**MACC1 MET transcriptional regulator MACC1, Canis lupus**

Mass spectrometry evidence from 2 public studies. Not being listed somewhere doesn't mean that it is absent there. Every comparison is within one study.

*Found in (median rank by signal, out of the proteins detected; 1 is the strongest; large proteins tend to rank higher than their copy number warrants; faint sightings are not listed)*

  SI-6 cells (Canis lupus familiaris with Influenza A virus); rank 580 of 1300 (1 study)
  MDCK cells (Canis lupus familiaris with Influenza A virus); rank 580 of 1300 (1 study)

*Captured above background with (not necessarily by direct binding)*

  streptavidin pull-downs from canine MDCK cells stably expressing OSBP-TurboID-HA vs streptavidin pull-downs from wild-type canine MDCK cells without TurboID | OSBP-TurboID vs wild-type cells without TurboID | quantified only in DMSO (n=3)